## ERP6 Protein ERP6, Saccharomyces cerevisiae

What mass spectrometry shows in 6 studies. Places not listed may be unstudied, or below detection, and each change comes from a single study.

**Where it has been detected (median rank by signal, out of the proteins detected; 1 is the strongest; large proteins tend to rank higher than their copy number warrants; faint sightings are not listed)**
* cultured cells | rank 2700 of 4000 (2 studies, 2500 to 2900)

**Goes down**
* nitrogen limitation (C/N 30) vs carbon limitation, in Saccharomyces cerevisiae chemostat cultures at dilution rate 0.2 per hour: 1.4× (n=2)
* nitrogen limitation (C/N 50) vs carbon limitation, in Saccharomyces cerevisiae chemostat cultures at dilution rate 0.2 per hour: 1.8× (n=2)
* nitrogen limitation (C/N 115) vs carbon limitation, in Saccharomyces cerevisiae chemostat cultures at dilution rate 0.2 per hour: 2.3× (n=2)
* Zeocin vs untreated, in arp8 deletion cells, in whole-cell extract of alpha-factor G1-arrested Saccharomyces cerevisiae cells: 1.7× (n=3)

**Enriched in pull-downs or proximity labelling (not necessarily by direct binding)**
* Phb2-FLAG pull-down vs untagged wild-type control, LDS elution, in anti-FLAG pull-downs from lysed mitochondria of Saccharomyces cerevisiae: quantified only in Phb2-FLAG (n=3)

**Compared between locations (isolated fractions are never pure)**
* Elo3-isolated ER membranes vs whole cell lysate, in Saccharomyces cerevisiae cells expressing Elo3 bait grown in SCD complete medium: 27× higher (n=3)
* Rtn1-isolated ER membranes vs whole cell lysate, in Saccharomyces cerevisiae cells expressing Rtn1 bait grown in SCD complete medium: 20× higher (n=3)